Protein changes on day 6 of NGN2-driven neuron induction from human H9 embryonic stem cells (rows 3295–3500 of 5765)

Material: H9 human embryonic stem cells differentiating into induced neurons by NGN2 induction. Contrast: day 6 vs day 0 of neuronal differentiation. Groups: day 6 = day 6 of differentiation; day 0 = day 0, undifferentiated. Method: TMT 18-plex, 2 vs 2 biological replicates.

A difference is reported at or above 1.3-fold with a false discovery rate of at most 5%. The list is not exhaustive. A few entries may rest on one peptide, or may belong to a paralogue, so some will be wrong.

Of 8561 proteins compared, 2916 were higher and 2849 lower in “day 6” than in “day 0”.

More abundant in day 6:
• CRADD; 1.8×, 2/2 agree, q=3e-05
• NENF; 1.8×, 2/2 agree, q=9e-06
• KLF13; 1.8×, 2/2 agree, q=0.03
• NFKBIA; 1.8×, 2/2 agree, q=0.0003
• VANGL2; 1.8×, 2/2 agree, q=1e-06
• FLOT1; 1.8×, 2/2 agree, q=7e-07
• UBA1; 1.8×, 2/2 agree, q=1e-06
• HDHD2; 1.8×, 2/2 agree, q=7e-07
• ACTR1A; 1.8×, 2/2 agree, q=7e-07
• RO60; 1.8×, 2/2 agree, q=7e-07
• KIAA0232; 1.8×, 2/2 agree, q=6e-06
• SLC25A15; 1.8×, 2/2 agree, q=3e-06
• ZNF512; 1.8×, 2/2 agree, q=7e-07
• BBS1; 1.8×, 2/2 agree, q=6e-05
• PCNT; 1.8×, 2/2 agree, q=1e-06
• DCAF10; 1.8×, 2/2 agree, q=0.0005
• SVBP; 1.8×, 2/2 agree, q=7e-05
• NBN; 1.8×, 2/2 agree, q=8e-07
• FAM76B; 1.8×, 2/2 agree, q=9e-05
• BLMH; 1.8×, 2/2 agree, q=6e-06
• PFDN1; 1.8×, 2/2 agree, q=0.0003
• TMEM222; 1.8×, 2/2 agree, q=9e-06
• SCRN1; 1.8×, 2/2 agree, q=8e-07
• UFC1; 1.8×, 2/2 agree, q=4e-05
• DIABLO; 1.8×, 2/2 agree, q=0.0002
• COPRS; 1.8×, 2/2 agree, q=0.0002
• TBC1D5; 1.8×, 2/2 agree, q=1e-06
• ROGDI; 1.8×, 2/2 agree, q=1e-06
• COX7A2L; 1.8×, 2/2 agree, q=8e-07
• PIN1; 1.8×, 2/2 agree, q=1e-06
• PHF21A; 1.8×, 2/2 agree, q=8e-07
• IAH1; 1.8×, 2/2 agree, q=2e-05
• ARPC1A; 1.8×, 2/2 agree, q=8e-07
• SLC25A11; 1.8×, 2/2 agree, q=8e-07
• ARMH3; 1.8×, 2/2 agree, q=2e-06
• PIK3R1; 1.8×, 2/2 agree, q=1e-05
• MAPK8IP1; 1.8×, 2/2 agree, q=0.0001
• UBAC1; 1.8×, 2/2 agree, q=0.0002
• CHN1; 1.8×, 2/2 agree, q=5e-06
• CAP2; 1.8×, 2/2 agree, q=8e-07
• SLC25A53; 1.8×, 2/2 agree, q=1e-05
• PCBD2; 1.8×, 2/2 agree, q=4e-06
• MMAB; 1.8×, 2/2 agree, q=2e-06
• SLC25A13; 1.8×, 2/2 agree, q=8e-07
• ACTR10; 1.8×, 2/2 agree, q=3e-05
• CTDNEP1; 1.8×, 2/2 agree, q=0.0002
• RAB32; 1.8×, 2/2 agree, q=1e-06
• DES; 1.8×, 2/2 agree, q=1e-05
• MED13; 1.8×, 2/2 agree, q=3e-06
• XRN1; 1.8×, 2/2 agree, q=8e-07
• ARL3; 1.8×, 2/2 agree, q=8e-07
• ARL6; 1.8×, 2/2 agree, q=1e-05
• FHIP1B; 1.8×, 2/2 agree, q=1e-05
• PLXNA1; 1.8×, 2/2 agree, q=8e-07
• RYR1; 1.8×, 2/2 agree, q=7e-06
• VPS35L; 1.8×, 2/2 agree, q=8e-07
• ACOX3; 1.8×, 2/2 agree, q=8e-07
• ABCC10; 1.8×, 2/2 agree, q=9e-06
• IFT56; 1.8×, 2/2 agree, q=8e-07
• SLK; 1.8×, 2/2 agree, q=1e-06
• ZMIZ1; 1.8×, 2/2 agree, q=2e-06
• SLC25A33; 1.8×, 2/2 agree, q=5e-05
• MTA2; 1.8×, 2/2 agree, q=5e-05
• TCP11L1; 1.8×, 2/2 agree, q=1e-05
• TJP1; 1.8×, 2/2 agree, q=8e-07
• DCTN4; 1.8×, 2/2 agree, q=8e-07
• ARHGEF7; 1.8×, 2/2 agree, q=8e-07
• HIP1; 1.8×, 2/2 agree, q=2e-06
• LSM7; 1.8×, 2/2 agree, q=3e-05
• CLCN5; 1.8×, 2/2 agree, q=5e-06
• PGM1; 1.8×, 2/2 agree, q=9e-07
• RPUSD1; 1.8×, 2/2 agree, q=0.0007
• MTF2; 1.8×, 2/2 agree, q=0.0001
• TRAK2; 1.8×, 2/2 agree, q=2e-05
• SYN1; 1.8×, 2/2 agree, q=9e-07
• CDC42EP2; 1.8×, 2/2 agree, q=3e-06
• MEPCE; 1.8×, 2/2 agree, q=1e-06
• CDH6; 1.8×, 2/2 agree, q=0.0005
• SIRT4; 1.8×, 2/2 agree, q=0.001
• PTPN18; 1.8×, 2/2 agree, q=0.0008
• EFCAB2; 1.8×, 2/2 agree, q=0.006
• TST; 1.8×, 2/2 agree, q=9e-07
• NAGA; 1.8×, 2/2 agree, q=9e-07
• SAE1; 1.8×, 2/2 agree, q=7e-05
• NEMP2; 1.8×, 2/2 agree, q=0.0005
• KLC4; 1.8×, 2/2 agree, q=9e-07
• LAMP1; 1.8×, 2/2 agree, q=2e-06
• CEP112; 1.8×, 2/2 agree, q=3e-06
• TRIM62; 1.8×, 2/2 agree, q=0.0004
• HDDC2; 1.8×, 2/2 agree, q=9e-07
• OXSR1; 1.8×, 2/2 agree, q=9e-07
• ATP2B2; 1.8×, 2/2 agree, q=5e-06
• SH3PXD2B; 1.8×, 2/2 agree, q=9e-07
• KAT6A; 1.8×, 2/2 agree, q=2e-06
• BIN3; 1.8×, 2/2 agree, q=2e-05
• AP1M1; 1.8×, 2/2 agree, q=9e-07
• LZTS2; 1.8×, 2/2 agree, q=4e-06
• SGSH; 1.8×, 2/2 agree, q=5e-05
• RUSF1; 1.8×, 2/2 agree, q=2e-05
• CEP164; 1.8×, 2/2 agree, q=0.0004
• STK39; 1.8×, 2/2 agree, q=8e-06
• POGLUT1; 1.8×, 2/2 agree, q=9e-07
• NDUFB8; 1.8×, 2/2 agree, q=5e-06

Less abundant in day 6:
• CTNNBIP1; 1.7×, 2/2 agree, q=0.001
• LIMD1; 1.7×, 2/2 agree, q=1e-05
• QTRT2; 1.7×, 2/2 agree, q=3e-06
• RIPK1; 1.7×, 2/2 agree, q=1e-06
• SND1; 1.7×, 2/2 agree, q=3e-06
• BMS1; 1.7×, 2/2 agree, q=1e-06
• RACK1; 1.7×, 2/2 agree, q=3e-06
• SDF4; 1.7×, 2/2 agree, q=2e-06
• RNF8; 1.7×, 2/2 agree, q=0.002
• TXNDC9; 1.7×, 2/2 agree, q=4e-06
• CCDC71; 1.7×, 2/2 agree, q=6e-05
• PPP1R13L; 1.7×, 2/2 agree, q=1e-06
• DHPS; 1.7×, 2/2 agree, q=1e-06
• NOCT; 1.7×, 2/2 agree, q=2e-06
• KRR1; 1.7×, 2/2 agree, q=7e-06
• UHRF2; 1.7×, 2/2 agree, q=4e-06
• ARFIP2; 1.7×, 2/2 agree, q=2e-06
• RITA1; 1.7×, 2/2 agree, q=0.0002
• PLEKHA5; 1.7×, 2/2 agree, q=1e-06
• BAG2; 1.7×, 2/2 agree, q=1e-05
• EURL; 1.7×, 2/2 agree, q=4e-05
• PGAP6; 1.7×, 2/2 agree, q=0.0002
• AHCYL1; 1.7×, 2/2 agree, q=1e-06
• MRI1; 1.7×, 2/2 agree, q=1e-06
• DIMT1; 1.7×, 2/2 agree, q=1e-06
• DCAF4; 1.7×, 2/2 agree, q=0.002
• KIZ; 1.7×, 2/2 agree, q=0.004
• A0A0B4J2A0, readthrough, FGGY_N domain-containing protein; 1.7×, 2/2 agree, q=1e-06
• NADK; 1.7×, 2/2 agree, q=1e-06
• PHGDH; 1.7×, 2/2 agree, q=5e-06
• EEF1G; 1.7×, 2/2 agree, q=1e-06
• ZNF593; 1.7×, 2/2 agree, q=2e-05
• KLHL13; 1.7×, 2/2 agree, q=6e-05
• SIRT5; 1.7×, 2/2 agree, q=4e-06
• TMEM223; 1.7×, 2/2 agree, q=0.0002
• AKAP8; 1.7×, 2/2 agree, q=5e-06
• SLC35F2; 1.7×, 2/2 agree, q=3e-05
• PICK1; 1.7×, 2/2 agree, q=1e-05
• NOL12; 1.7×, 2/2 agree, q=1e-06
• PGP; 1.7×, 2/2 agree, q=1e-06
• PDAP1; 1.7×, 2/2 agree, q=4e-06
• TELO2; 1.7×, 2/2 agree, q=1e-06
• SEC24D; 1.7×, 2/2 agree, q=1e-06
• LLPH; 1.7×, 2/2 agree, q=2e-06
• TAF1B; 1.7×, 2/2 agree, q=2e-06
• FARS2; 1.7×, 2/2 agree, q=9e-06
• PCID2; 1.7×, 2/2 agree, q=1e-06
• RACGAP1; 1.7×, 2/2 agree, q=2e-06
• ACTR5; 1.7×, 2/2 agree, q=1e-06
• EFEMP1; 1.7×, 2/2 agree, q=0.002
• INO80C; 1.7×, 2/2 agree, q=4e-05
• ADPRH; 1.7×, 2/2 agree, q=6e-06
• SYN2; 1.7×, 2/2 agree, q=0.0008
• FADS1; 1.7×, 2/2 agree, q=8e-06
• NCLN; 1.7×, 2/2 agree, q=1e-06
• PHF3; 1.7×, 2/2 agree, q=1e-06
• CSNK1D; 1.7×, 2/2 agree, q=0.0004
• FBXO2; 1.7×, 2/2 agree, q=1e-06
• RNF169; 1.7×, 2/2 agree, q=8e-05
• PPM1G; 1.7×, 2/2 agree, q=1e-06
• STXBP4; 1.7×, 2/2 agree, q=3e-05
• MTM1; 1.7×, 2/2 agree, q=6e-06
• USP39; 1.7×, 2/2 agree, q=2e-06
• AP3B1; 1.7×, 2/2 agree, q=1e-06
• ATIC; 1.7×, 2/2 agree, q=2e-06
• SFSWAP; 1.7×, 2/2 agree, q=7e-06
• SAFB2; 1.7×, 2/2 agree, q=3e-06
• GEMIN8; 1.7×, 2/2 agree, q=3e-06
• SNU13; 1.7×, 2/2 agree, q=3e-05
• POC1A; 1.7×, 2/2 agree, q=2e-06
• ETS1; 1.7×, 2/2 agree, q=0.0003
• TBC1D17; 1.7×, 2/2 agree, q=8e-05
• TLN1; 1.7×, 2/2 agree, q=3e-06
• ARGLU1; 1.7×, 2/2 agree, q=6e-05
• CRTAP; 1.7×, 2/2 agree, q=3e-06
• TSEN54; 1.7×, 2/2 agree, q=2e-06
• ALKBH8; 1.7×, 2/2 agree, q=0.0002
• JADE3; 1.7×, 2/2 agree, q=6e-05
• PIK3R2; 1.7×, 2/2 agree, q=2e-06
• SEPTIN5; 1.7×, 2/2 agree, q=8e-05
• GIPC1; 1.7×, 2/2 agree, q=2e-05
• P3H4; 1.7×, 2/2 agree, q=3e-06
• TRMT6; 1.7×, 2/2 agree, q=3e-06
• EIF3CL; 1.7×, 2/2 agree, q=2e-06
• ACLY; 1.7×, 2/2 agree, q=2e-06
• CDR2L; 1.7×, 2/2 agree, q=3e-06
• WARS1; 1.7×, 2/2 agree, q=4e-06
• STAT3; 1.7×, 2/2 agree, q=2e-06
• OGFOD1; 1.7×, 2/2 agree, q=2e-06
• BRWD1; 1.7×, 2/2 agree, q=2e-06
• KLHL21; 1.7×, 2/2 agree, q=0.0001
• UBE2O; 1.7×, 2/2 agree, q=2e-06
• AFF4; 1.7×, 2/2 agree, q=6e-05
• RPL37A; 1.7×, 2/2 agree, q=0.0003
• SERPING1; 1.7×, 2/2 agree, q=6e-06
• CCNH; 1.7×, 2/2 agree, q=7e-06
• LTV1; 1.7×, 2/2 agree, q=2e-05
• MTHFD1; 1.7×, 2/2 agree, q=2e-06
• DNAAF5; 1.7×, 2/2 agree, q=2e-05
• CAPN1; 1.7×, 2/2 agree, q=2e-06
• CCDC6; 1.7×, 2/2 agree, q=2e-06
• ZNF620; 1.7×, 2/2 agree, q=2e-05
• NRDC; 1.7×, 2/2 agree, q=2e-06